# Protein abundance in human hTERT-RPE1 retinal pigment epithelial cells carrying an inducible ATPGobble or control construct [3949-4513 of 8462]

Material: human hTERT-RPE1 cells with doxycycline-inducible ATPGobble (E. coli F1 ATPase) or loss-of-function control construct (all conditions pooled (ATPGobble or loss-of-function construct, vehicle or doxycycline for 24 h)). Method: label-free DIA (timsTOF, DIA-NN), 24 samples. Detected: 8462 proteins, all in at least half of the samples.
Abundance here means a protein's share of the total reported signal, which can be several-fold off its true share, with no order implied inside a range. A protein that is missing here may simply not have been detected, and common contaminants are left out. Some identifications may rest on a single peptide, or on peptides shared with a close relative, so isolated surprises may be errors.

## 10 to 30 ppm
Symbol,Protein
ACBD5,Acyl-CoA-binding domain-containing protein 5
ACBD6,Acyl-CoA-binding domain-containing protein 6
ACOT2,"Acyl-coenzyme A thioesterase 2, mitochondrial"
AFG2B,ATPase family gene 2 protein homolog B
AGRN,Agrin
AHDC1,Transcription factor Gibbin
AKAP13,A-kinase anchor protein 13
AKAP8,A-kinase anchor protein 8
AKT3,RAC-gamma serine/threonine-protein kinase
AMD1,S-adenosylmethionine decarboxylase proenzyme
AMDHD2,N-acetylglucosamine-6-phosphate deacetylase
ANAPC16,Anaphase-promoting complex subunit 16
ANAPC5,Anaphase-promoting complex subunit 5
ANKRD52,Serine/threonine-protein phosphatase 6 regulatory ankyrin repeat subunit C
ANO10,Anoctamin-10
AP1S3,AP-1 complex subunit sigma-3
AP3M2,AP-3 complex subunit mu-2
AP3S2,AP-3 complex subunit sigma-2
AP4E1,AP-4 complex subunit epsilon-1
APBB1,Amyloid beta precursor protein binding family B member 1
APEH,Acylamino-acid-releasing enzyme
APOBEC3C,DNA dC->dU-editing enzyme APOBEC-3C
ARAF,Serine/threonine-protein kinase A-Raf
ARB2A,Cotranscriptional regulator ARB2A
ARHGEF18,Rho guanine nucleotide exchange factor 18
ARSB,Arylsulfatase B
ASCC1,Activating signal cointegrator 1 complex subunit 1
ASH2L,Set1/Ash2 histone methyltransferase complex subunit ASH2
ATE1,Arginyl-tRNA--protein transferase 1
ATP11C,Phospholipid-transporting ATPase IG
ATP13A3,Polyamine-transporting ATPase 13A3
ATP2B3,Plasma membrane calcium-transporting ATPase 3
ATP6AP1,V-type proton ATPase subunit S1
ATP6V1F,V-type proton ATPase subunit F
ATPAF1,ATP synthase mitochondrial F1 complex assembly factor 1
ATXN3,Ataxin-3
AUP1,Lipid droplet-regulating VLDL assembly factor AUP1
B3GAT3,Galactosylgalactosylxylosylprotein 3-beta-glucuronosyltransferase 3
B3GLCT,"Beta-1,3-glucosyltransferase"
BBX,HMG box transcription factor BBX
BCKDHA,"2-oxoisovalerate dehydrogenase subunit alpha, mitochondrial"
BCKDHB,"2-oxoisovalerate dehydrogenase subunit beta, mitochondrial"
BCL10,B-cell lymphoma/leukemia 10
BICD1,Protein bicaudal D homolog 1
BIRC2,Baculoviral IAP repeat-containing protein 2
BLOC1S3,Biogenesis of lysosome-related organelles complex 1 subunit 3
BMI1,Polycomb complex protein BMI-1
BOD1L1,Biorientation of chromosomes in cell division protein 1-like 1
BPNT2,"Golgi-resident adenosine 3',5'-bisphosphate 3'-phosphatase"
BRD9,Bromodomain-containing protein 9
C17orf75,Protein Njmu-R1
C2CD5,C2 domain-containing protein 5
CAMK1,Calcium/calmodulin-dependent protein kinase type 1
CASK,Peripheral plasma membrane protein CASK
CASP1,Caspase-1
CASP7,Caspase-7
CCDC134,Coiled-coil domain-containing protein 134
CCDC51,Mitochondrial potassium channel
CCDC80,Coiled-coil domain-containing protein 80
CCDC9,Coiled-coil domain-containing protein 9
CCNK,Cyclin-K
CD274,Programmed cell death 1 ligand 1
CD46,Membrane cofactor protein
CD63,CD63 antigen
CDC34,Ubiquitin-conjugating enzyme E2 R1
CDC40,Pre-mRNA-processing factor 17
CDCA3,Cell division cycle-associated protein 3
CDCP1,CUB domain-containing protein 1
CDH13,Cadherin-13
CDK7,Cyclin-dependent kinase 7
CDS2,Phosphatidate cytidylyltransferase 2
CENPF,Centromere protein F
CEP41,Centrosomal protein of 41 kDa
CERT1,Ceramide transfer protein
CFAP36,Cilia- and flagella-associated protein 36
CFH,Complement factor H
CHAF1A,Chromatin assembly factor 1 subunit A
CHCHD5,Coiled-coil-helix-coiled-coil-helix domain-containing protein 5
CHD1L,Chromodomain-helicase-DNA-binding protein 1-like
CHKB,Choline/ethanolamine kinase
CHP1,Calcineurin B homologous protein 1
CHST3,Carbohydrate sulfotransferase 3
CIC,Protein capicua homolog
CLMP,CXADR-like membrane protein
CLN5,Bis(monoacylglycero)phosphate synthase CLN5
CLPTM1L,Lipid scramblase CLPTM1L
CMC2,COX assembly mitochondrial protein 2 homolog
CMSS1,Protein CMSS1
CNOT10,CCR4-NOT transcription complex subunit 10
CNOT11,CCR4-NOT transcription complex subunit 11
CNOT4,CCR4-NOT transcription complex subunit 4
CNPY4,Protein canopy homolog 4
CNTNAP1,Contactin-associated protein 1
COBLL1,Cordon-bleu protein-like 1
COG1,Conserved oligomeric Golgi complex subunit 1
COG3,Conserved oligomeric Golgi complex subunit 3
COG6,Conserved oligomeric Golgi complex subunit 6
COL2A1,Collagen alpha-1(II) chain
COL4A1,Collagen alpha-1(IV) chain
COL4A3,Collagen alpha-3(IV) chain
COMMD10,COMM domain-containing protein 10
COPRS,Coordinator of PRMT5 and differentiation stimulator
CORO7,Coronin-7
CPQ,Carboxypeptidase Q
CRABP2,Cellular retinoic acid-binding protein 2
CRLF3,Cytokine receptor-like factor 3
CRYBG3,Very large A-kinase anchor protein
CST3,Cystatin-C
CTDP1,RNA polymerase II subunit A C-terminal domain phosphatase
CTNNA2,Catenin alpha-2
CTU2,Cytoplasmic tRNA 2-thiolation protein 2
CWF19L2,CWF19-like protein 2
CYP20A1,Cytochrome P450 20A1
CYP51A1,Lanosterol 14-alpha demethylase
CYRIA,CYFIP-related Rac1 interactor A
DAPK3,Death-associated protein kinase 3
DCP1B,mRNA-decapping enzyme 1B
DDX31,ATP-dependent DNA helicase DDX31
DDX51,ATP-dependent RNA helicase DDX51
DDX59,Probable ATP-dependent RNA helicase DDX59
DECR2,"Peroxisomal 2,4-dienoyl-CoA reductase [(3E)-enoyl-CoA-producing]"
DENND4C,DENN domain-containing protein 4C
DHRS7,Dehydrogenase/reductase SDR family member 7
DHX34,Probable ATP-dependent RNA helicase DHX34
DMXL1,DmX-like protein 1
DNAJB6,DnaJ homolog subfamily B member 6
DNAJC16,DnaJ homolog subfamily C member 16
DNAJC5,DnaJ homolog subfamily C member 5
DNM1,Dynamin-1
DOCK1,Dedicator of cytokinesis protein 1
DOCK9,Dedicator of cytokinesis protein 9
DOP1B,Protein DOP1B
DPH2,2-(3-amino-3-carboxypropyl)histidine synthase subunit 2
DUSP11,RNA/RNP complex-1-interacting phosphatase
DUSP23,Dual specificity protein phosphatase 23
DVL2,Segment polarity protein dishevelled homolog DVL-2
DYNC2H1,Cytoplasmic dynein 2 heavy chain 1
EEFSEC,Selenocysteine-specific elongation factor
EHBP1,EH domain-binding protein 1
EHBP1L1,EH domain-binding protein 1-like protein 1
EHMT1,Histone-lysine N-methyltransferase EHMT1
EIF1B,Eukaryotic translation initiation factor 1b
EIF2AK4,eIF-2-alpha kinase GCN2
EMC10,ER membrane protein complex subunit 10
EMC7,Endoplasmic reticulum membrane protein complex subunit 7
ENOSF1,Mitochondrial enolase superfamily member 1
EPHB2,Ephrin type-B receptor 2
ERCC1,DNA excision repair protein ERCC-1
ERCC2,General transcription and DNA repair factor IIH helicase subunit XPD
ERI1,3'-5' exoribonuclease 1
EXOC6,Exocyst complex component 6
EXOC6B,Exocyst complex component 6B
FAM111A,Serine protease FAM111A
FAM120B,Constitutive coactivator of peroxisome proliferator-activated receptor gamma
FAM234A,Protein FAM234A
FARP1,"FERM, ARHGEF and pleckstrin domain-containing protein 1"
FAS,Tumor necrosis factor receptor superfamily member 6
FASTKD2,"FAST kinase domain-containing protein 2, mitochondrial"
FBXO30,F-box only protein 30
FCF1,rRNA-processing protein FCF1 homolog
FCHO2,F-BAR domain only protein 2
FCHSD1,F-BAR and double SH3 domains protein 1
FDFT1,Squalene synthase
FDX2,"Ferredoxin-2, mitochondrial"
FLYWCH2,FLYWCH family member 2
FN3K,Fructosamine-3-kinase
FOSL2,Fos-related antigen 2
FSD1,Fibronectin type III and SPRY domain-containing protein 1
FZD2,Frizzled-2
GALNS,N-acetylgalactosamine-6-sulfatase
GAS6,Growth arrest-specific protein 6
GCA,Grancalcin
GCC1,GRIP and coiled-coil domain-containing protein 1
GCDH,"Glutaryl-CoA dehydrogenase, mitochondrial"
GEMIN6,Gem-associated protein 6
GHITM,Growth hormone-inducible transmembrane protein
GINS1,DNA replication complex GINS protein PSF1
GLE1,mRNA export factor GLE1
GLIPR1,Glioma pathogenesis-related protein 1
GNL3L,Guanine nucleotide-binding protein-like 3-like protein
GOLGA1,Golgin subfamily A member 1
GOLGA7,Golgin subfamily A member 7
GOLM1,Golgi membrane protein 1
GOLM2,Protein GOLM2
GON7,EKC/KEOPS complex subunit GON7
GOSR1,Golgi SNAP receptor complex member 1
GPATCH11,G patch domain-containing protein 11
GPR107,Protein GPR107
GPSM1,G-protein-signaling modulator 1
GREM1,Gremlin-1
GSS,Glutathione synthetase
GTF2E1,General transcription factor IIE subunit 1
GTF3C4,General transcription factor 3C polypeptide 4
GXYLT1,Glucoside xylosyltransferase 1
H1-4,Histone H1.4
HACL1,2-hydroxyacyl-CoA lyase 1
HAL,Histidine ammonia-lyase
HAUS1,HAUS augmin-like complex subunit 1
HAX1,HCLS1-associated protein X-1
HDAC6,Protein deacetylase HDAC6
HDHD5,Haloacid dehalogenase-like hydrolase domain-containing 5
HEMK2,Methyltransferase HEMK2
HERC1,Probable E3 ubiquitin-protein ligase HERC1
HIKESHI,Protein Hikeshi
HIP1R,Huntingtin-interacting protein 1-related protein
HLCS,Biotin--protein ligase
HMGCL,"Hydroxymethylglutaryl-CoA lyase, mitochondrial"
HMMR,Hyaluronan mediated motility receptor
HPS6,BLOC-2 complex member HPS6
HTRA2,"Serine protease HTRA2, mitochondrial"
IFIT1,Antiviral innate immune response effector IFIT1
IFIT3,Interferon-induced protein with tetratricopeptide repeats 3
IGFBP3,Insulin-like growth factor-binding protein 3
IMP4,U3 small nucleolar ribonucleoprotein protein IMP4
INO80E,INO80 complex subunit E
INPP5F,Phosphatidylinositide phosphatase SAC2
ITGA4,Integrin alpha-4
ITPK1,Inositol-tetrakisphosphate 1-kinase
ITPR3,"Inositol 1,4,5-trisphosphate-gated calcium channel ITPR3"
ITPRIP,"Inositol 1,4,5-trisphosphate receptor-interacting protein"
ITSN1,Intersectin-1
ITSN2,Intersectin-2
JAK1,Tyrosine-protein kinase JAK1
KAT6A,Histone acetyltransferase KAT6A
KCNMA1,Calcium-activated potassium channel subunit alpha-1
KDM3A,Lysine-specific demethylase 3A
KDM3B,Lysine-specific demethylase 3B
KDM5C,Lysine-specific demethylase 5C
KDSR,3-ketodihydrosphingosine reductase
KIAA1217,Sickle tail protein homolog
KIF16B,Kinesin-like protein KIF16B
KIFAP3,Kinesin-associated protein 3
KPTN,KICSTOR complex protein kaptin
KRR1,KRR1 small subunit processome component homolog
KTI12,Protein KTI12 homolog
LAMB2,Laminin subunit beta-2
LARS2,"Leucine--tRNA ligase, mitochondrial"
LCMT1,Leucine carboxyl methyltransferase 1
LMCD1,LIM and cysteine-rich domains protein 1
LRRC57,Leucine-rich repeat-containing protein 57
LYAR,Cell growth-regulating nucleolar protein
LZTFL1,Leucine zipper transcription factor-like protein 1
MAEA,E3 ubiquitin-protein transferase MAEA
MAN1A2,"Mannosyl-oligosaccharide 1,2-alpha-mannosidase IB"
MAP2,Microtubule-associated protein 2
MAP3K4,Mitogen-activated protein kinase kinase kinase 4
MAP3K5,Mitogen-activated protein kinase kinase kinase 5
MAPKAPK3,MAP kinase-activated protein kinase 3
MARK2,Serine/threonine-protein kinase MARK2
MCM3AP,Germinal-center associated nuclear protein
ME3,"NADP-dependent malic enzyme, mitochondrial"
MED23,Mediator of RNA polymerase II transcription subunit 23
METTL13,eEF1A lysine and N-terminal methyltransferase
METTL2B,tRNA N(3)-cytidine methyltransferase METTL2B
METTL3,N(6)-adenosine-methyltransferase catalytic subunit METTL3
METTL9,Protein-L-histidine N-pros-methyltransferase
MFF,Mitochondrial fission factor
MGAT2,"Alpha-1,6-mannosyl-glycoprotein 2-beta-N-acetylglucosaminyltransferase"
Mgu,Uroporphyrinogen-III synthase
MIER1,Mesoderm induction early response protein 1
MINDY3,Ubiquitin carboxyl-terminal hydrolase MINDY-3
MLF2,Myeloid leukemia factor 2
MLPH,Melanophilin
MLST8,Target of rapamycin complex subunit LST8
MMTAG2,Multiple myeloma tumor-associated protein 2
MOB3A,MOB kinase activator 3A
MORC3,MORC family CW-type zinc finger protein 3
MOXD1,DBH-like monooxygenase protein 1
MPDZ,Multiple PDZ domain protein
MRFAP1,MORF4 family-associated protein 1
MRPL13,Large ribosomal subunit protein uL13m
MRPL18,Large ribosomal subunit protein uL18m
MRPL2,Large ribosomal subunit protein uL2m
MRPL27,Large ribosomal subunit protein bL27m
MRPL45,Large ribosomal subunit protein mL45
MRPL55,Large ribosomal subunit protein mL55
MRPL9,Large ribosomal subunit protein bL9m
MRPS14,Small ribosomal subunit protein uS14m
MRPS15,Small ribosomal subunit protein uS15m
MRPS16,Small ribosomal subunit protein bS16m
MRPS2,Small ribosomal subunit protein uS2m
MRPS21,Small ribosomal subunit protein bS21m
MRPS5,Small ribosomal subunit protein uS5m
MRPS7,Small ribosomal subunit protein uS7m
MRTFA,Myocardin-related transcription factor A
MRTFB,Myocardin-related transcription factor B
MT-CO3,Cytochrome c oxidase subunit 3
MT-ND5,NADH-ubiquinone oxidoreductase chain 5
MTARC2,Mitochondrial amidoxime reducing component 2
MTCH1,Mitochondrial carrier homolog 1
MTFR1L,Mitochondrial fission regulator 1-like
MTMR2,"Phosphatidylinositol-3,5-bisphosphate 3-phosphatase MTMR2"
MXRA7,Matrix-remodeling-associated protein 7
MXRA8,Matrix remodeling-associated protein 8
NAA16,"N-alpha-acetyltransferase 16, NatA auxiliary subunit"
NAP1L5,Nucleosome assembly protein 1-like 5
NAV3,Neuron navigator 3
NBEA,Neurobeachin
NCAPG2,Condensin-2 complex subunit G2
NCS1,Neuronal calcium sensor 1
NCSTN,Nicastrin
NDC1,Nucleoporin NDC1
NDUFAF5,"Arginine-hydroxylase NDUFAF5, mitochondrial"
NDUFB5,"NADH dehydrogenase [ubiquinone] 1 beta subcomplex subunit 5, mitochondrial"
NELFA,Negative elongation factor A
NES,Nestin
NF1,Neurofibromin
NFATC2IP,NFATC2-interacting protein
NFIB,Nuclear factor 1 B-type
NGDN,Neuroguidin
NOL3,Nucleolar protein 3
NOL7,U3 small nucleolar RNA-associated protein NOL7
NPC1,NPC intracellular cholesterol transporter 1
NR2F2,COUP transcription factor 2
NRAS,GTPase NRas
NRBF2,Nuclear receptor-binding factor 2
NSMCE3,Non-structural maintenance of chromosomes element 3 homolog
NSUN5,28S rRNA (cytosine-C(5))-methyltransferase
NT5C3A,Cytosolic 5'-nucleotidase 3A
NT5C3B,7-methylguanosine phosphate-specific 5'-nucleotidase
NTF3,Neurotrophin-3
NUDT15,Nucleotide triphosphate diphosphatase NUDT15
NUDT19,Acyl-coenzyme A diphosphatase NUDT19
NUMBL,Numb-like protein
NXT1,NTF2-related export protein 1
OFD1,Centriole and centriolar satellite protein OFD1
OGFOD1,Prolyl 3-hydroxylase OGFOD1
ORC2,Origin recognition complex subunit 2
ORC3,Origin recognition complex subunit 3
ORC4,Origin recognition complex subunit 4
OS9,Protein OS-9
OXA1L,Mitochondrial inner membrane protein OXA1L
OXTR,Oxytocin receptor
PAFAH2,"Platelet-activating factor acetylhydrolase 2, cytoplasmic"
PAM,Peptidyl-glycine alpha-amidating monooxygenase
PARP14,Protein mono-ADP-ribosyltransferase PARP14
PBLD,Phenazine biosynthesis-like domain-containing protein
PDGFC,Platelet-derived growth factor C
PDK1,"[Pyruvate dehydrogenase (acetyl-transferring)] kinase isozyme 1, mitochondrial"
PDZD11,PDZ domain-containing protein 11
PGM2L1,"Glucose 1,6-bisphosphate synthase"
PHC2,Polyhomeotic-like protein 2
PHF14,PHD finger protein 14
PHLDA2,Pleckstrin homology-like domain family A member 2
PI4KB,Phosphatidylinositol 4-kinase beta
PIEZO1,Piezo-type mechanosensitive ion channel component 1
PIGS,GPI-anchor transamidase component PIGS
PIGT,GPI-anchor transamidase component PIGT
PIK3CB,"Phosphatidylinositol 4,5-bisphosphate 3-kinase catalytic subunit beta isoform"
PIK3R2,Phosphatidylinositol 3-kinase regulatory subunit beta
PIR,Pirin
PKP2,Plakophilin-2
PLA2G15,Lysosomal phospholipase A and acyltransferase
PLEKHA1,Pleckstrin homology domain-containing family A member 1
PLEKHA3,Pleckstrin homology domain-containing family A member 3
PLK1,Serine/threonine-protein kinase PLK1
PLTP,Phospholipid transfer protein
PM20D2,Xaa-Arg dipeptidase
PMM1,Phosphomannomutase 1
POGLUT1,Protein O-glucosyltransferase 1
POGLUT2,Protein O-glucosyltransferase 2
POGZ,Pogo transposable element with ZNF domain
POLD3,DNA polymerase delta subunit 3
POLR1B,DNA-directed RNA polymerase I subunit RPA2
POLR2D,DNA-directed RNA polymerase II subunit RPB4
POLR2G,DNA-directed RNA polymerase II subunit RPB7
POLR3C,DNA-directed RNA polymerase III subunit RPC3
POSTN,Periostin
PPIL2,RING-type E3 ubiquitin-protein ligase PPIL2
PPP1R11,E3 ubiquitin-protein ligase PPP1R11
PPP1R21,Protein phosphatase 1 regulatory subunit 21
PPP4R3B,Serine/threonine-protein phosphatase 4 regulatory subunit 3B
PPWD1,Peptidylprolyl isomerase domain and WD repeat-containing protein 1
PREB,Guanine nucleotide-exchange factor SEC12
PRIM2,DNA primase large subunit
PRKACA,cAMP-dependent protein kinase catalytic subunit alpha
PRMT7,Protein arginine N-methyltransferase 7
PRPF38B,Pre-mRNA-splicing factor 38B
PRXL2B,Prostamide/prostaglandin F synthase
PSEN2,Presenilin-2
PSMB10,Proteasome subunit beta type-10
PSMB9,Proteasome subunit beta type-9
PTP4A1,Protein tyrosine phosphatase type IVA 1
PTPRF,Receptor-type tyrosine-protein phosphatase F
PUM2,Pumilio homolog 2
QSOX1,Sulfhydryl oxidase 1
RAB11FIP1,Rab11 family-interacting protein 1
RAB31,Ras-related protein Rab-31
RAD51,DNA repair protein RAD51 homolog 1
RAD51AP1,RAD51-associated protein 1
RAD54L2,Helicase ARIP4
RALGAPA1,Ral GTPase-activating protein subunit alpha-1
RANBP10,Ran-binding protein 10
RANBP6,Ran-binding protein 6
RASA3,Ras GTPase-activating protein 3
RASSF7,Ras association domain-containing protein 7
RB1CC1,RB1-inducible coiled-coil protein 1
RBBP9,Serine hydrolase RBBP9
RBCK1,RanBP-type and C3HC4-type zinc finger-containing protein 1
RBIS,Ribosomal biogenesis factor
RBM28,RNA-binding protein 28
RBM34,RNA-binding protein 34
RBM5,RNA-binding protein 5
RBP1,Retinol-binding protein 1
RC3H1,Roquin-1
RFLNB,Refilin-B
RHBDD2,Rhomboid domain-containing protein 2
RIMOC1,RAB7A-interacting MON1-CCZ1 complex subunit 1
RINT1,RAD50-interacting protein 1
RIOK1,Serine/threonine-protein kinase RIO1
RIOK2,Serine/threonine-protein kinase RIO2
RIPK2,Receptor-interacting serine/threonine-protein kinase 2
RMDN3,Regulator of microtubule dynamics protein 3
RNF121,E3 ubiquitin ligase RNF121
RNF14,E3 ubiquitin-protein ligase RNF14
RNGTT,mRNA-capping enzyme
RPAP1,RNA polymerase II-associated protein 1
RPRD1A,Regulation of nuclear pre-mRNA domain-containing protein 1A
RPRD2,Regulation of nuclear pre-mRNA domain-containing protein 2
RPS19BP1,Active regulator of SIRT1
RPS6KA1,Ribosomal protein S6 kinase alpha-1
RRAGA,Ras-related GTP-binding protein A
RSL24D1,Probable ribosome biogenesis protein RLP24
RXRB,Retinoic acid receptor RXR-beta
SAMD4B,Protein Smaug homolog 2
SAP30,Histone deacetylase complex subunit SAP30
SCO1,"Protein SCO1 homolog, mitochondrial"
SCPEP1,Retinoid-inducible serine carboxypeptidase
SCRN3,Secernin-3
SDSL,Serine dehydratase-like
SELENOO,"Protein adenylyltransferase SelO, mitochondrial"
SEMA3C,Semaphorin-3C
SGTB,Small glutamine-rich tetratricopeptide repeat-containing protein beta
SH2B1,SH2B adapter protein 1
SIN3A,Paired amphipathic helix protein Sin3a
SIRT2,NAD-dependent protein deacetylase sirtuin-2
SLC12A9,Solute carrier family 12 member 9
SLC16A2,Monocarboxylate transporter 8
SLC20A1,Sodium-dependent phosphate transporter 1
SLC25A22,Mitochondrial glutamate carrier 1
SLC26A2,Sulfate transporter
SLC27A4,Long-chain fatty acid transport protein 4
SLC30A7,Zinc transporter 7
SLC35E1,Solute carrier family 35 member E1
SLC7A11,Cystine/glutamate transporter
SLFN5,Schlafen family member 5
SMAD5,Mothers against decapentaplegic homolog 5
SMARCA2,SWI/SNF-related matrix-associated actin-dependent regulator of chromatin subfamily A member 2
SMG6,Telomerase-binding protein EST1A
SMG8,Nonsense-mediated mRNA decay factor SMG8
SMPD4,Sphingomyelin phosphodiesterase 4
SNUPN,Snurportin-1
SNX24,Sorting nexin-24
SORT1,Sortilin
SP110,Sp110 nuclear body protein
SPATA2L,Spermatogenesis-associated protein 2-like protein
SPRYD4,SPRY domain-containing protein 4
SRGAP2,SLIT-ROBO Rho GTPase-activating protein 2
SSH1,Protein phosphatase Slingshot homolog 1
SSH3,Protein phosphatase Slingshot homolog 3
STAG1,Cohesin subunit SA-1
STX10,Syntaxin-10
STX17,Syntaxin-17
STX18,Syntaxin-18
STX4,Syntaxin-4
STXBP5,Syntaxin-binding protein 5
SUFU,Suppressor of fused homolog
SUGP1,SURP and G-patch domain-containing protein 1
SUPT20H,Transcription factor SPT20 homolog
SUPT7L,STAGA complex 65 subunit gamma
SUPV3L1,"ATP-dependent RNA helicase SUPV3L1, mitochondrial"
SYNE2,Nesprin-2
SYNM,Synemin
SYPL1,Synaptophysin-like protein 1
TANC1,Protein TANC1
TBC1D1,TBC1 domain family member 1
TBC1D24,TBC1 domain family member 24
TEX264,Testis-expressed protein 264
THOC5,THO complex subunit 5
THOC7,THO complex subunit 7
THTPA,Thiamine-triphosphatase
TIMP3,Metalloproteinase inhibitor 3
TLK2,Serine/threonine-protein kinase tousled-like 2
TMBIM1,Protein lifeguard 3
TMED3,Transmembrane emp24 domain-containing protein 3
TMEM179B,Transmembrane protein 179B
TMEM192,Transmembrane protein 192
TMEM30A,Cell cycle control protein 50A
TMEM87A,Transmembrane protein 87A
TMX2,Thioredoxin-related transmembrane protein 2
TMX4,Thioredoxin-related transmembrane protein 4
TNFRSF10B,Tumor necrosis factor receptor superfamily member 10B
TNRC6B,Trinucleotide repeat-containing gene 6B protein
TOP3B,DNA topoisomerase 3-beta-1
TOR1AIP2,Torsin-1A-interacting protein 2
TOR1B,Torsin-1B
TPD52L1,Tumor protein D53
TRABD,TraB domain-containing protein
TRAF7,E3 ubiquitin-protein ligase TRAF7
TRAPPC10,Trafficking protein particle complex subunit 10
TRIM21,E3 ubiquitin-protein ligase TRIM21
TRIM23,E3 ubiquitin-protein ligase TRIM23
TRIP4,Activating signal cointegrator 1
TRMT1L,tRNA (guanine(27)-N(2))-dimethyltransferase
TRPS1,Zinc finger transcription factor Trps1
TSC22D4,TSC22 domain family protein 4
TSEN34,tRNA-splicing endonuclease subunit Sen34
TSFM,"Elongation factor Ts, mitochondrial"
TSR2,Pre-rRNA-processing protein TSR2 homolog
TTC19,"Tetratricopeptide repeat protein 19, mitochondrial"
TTC27,Tetratricopeptide repeat protein 27
TTC28,Tetratricopeptide repeat protein 28
TTC5,Tetratricopeptide repeat protein 5
TTI1,TELO2-interacting protein 1 homolog
TUBB2B,Tubulin beta-2B chain
TUBGCP4,Gamma-tubulin complex component 4
TUFT1,Tuftelin
TUSC3,Dolichyl-diphosphooligosaccharide--protein glycosyltransferase subunit TUSC3
UBE2B,Ubiquitin-conjugating enzyme E2 B
UBE2E2,Ubiquitin-conjugating enzyme E2 E2
UBE2J1,Ubiquitin-conjugating enzyme E2 J1
UBL3,Ubiquitin-like protein 3
UBXN7,UBX domain-containing protein 7
UFSP2,Ufm1-specific protease 2
UGGT2,UDP-glucose:glycoprotein glucosyltransferase 2
UHRF2,E3 ubiquitin-protein ligase UHRF2
UNC119,Protein unc-119 homolog A
URM1,Ubiquitin-related modifier 1
USE1,Vesicle transport protein USE1
USP11,Ubiquitin carboxyl-terminal hydrolase 11
USP16,Ubiquitin carboxyl-terminal hydrolase 16
USP48,Ubiquitin carboxyl-terminal hydrolase 48
UTP11,Probable U3 small nucleolar RNA-associated protein 11
UVRAG,UV radiation resistance-associated gene protein
VAV2,Guanine nucleotide exchange factor VAV2
VPS37C,Vacuolar protein sorting-associated protein 37C
WAC,WW domain-containing adapter protein with coiled-coil
WARS2,"Tryptophan--tRNA ligase, mitochondrial"
WASL,Actin nucleation-promoting factor WASL
WDFY3,WD repeat and FYVE domain-containing protein 3
WDR13,WD repeat-containing protein 13
WDR26,WD repeat-containing protein 26
WDR35,WD repeat-containing protein 35
WDR45,WD repeat domain phosphoinositide-interacting protein 4
WDR46,WD repeat-containing protein 46
WDR47,WD repeat-containing protein 47
WDR59,GATOR2 complex protein WDR59
WDR75,WD repeat-containing protein 75
WDR81,WD repeat-containing protein 81
WIPF1,WAS/WASL-interacting protein family member 1
WIPI2,WD repeat domain phosphoinositide-interacting protein 2
WRAP53,Telomerase Cajal body protein 1
WWC1,Protein KIBRA
YES1,Tyrosine-protein kinase Yes
YPEL5,Protein yippee-like 5
YRDC,Threonylcarbamoyl-AMP synthase
YTHDC2,3'-5' RNA helicase YTHDC2
ZC3H11A,Zinc finger CCCH domain-containing protein 11A
ZC3H7A,Zinc finger CCCH domain-containing protein 7A
ZFP36L2,mRNA decay activator protein ZFP36L2
ZNF318,Zinc finger protein 318
ZNF579,Zinc finger protein 579
ZNF598,E3 ubiquitin-protein ligase ZNF598
ZNF687,Zinc finger protein 687
ZNF782,Zinc finger protein 782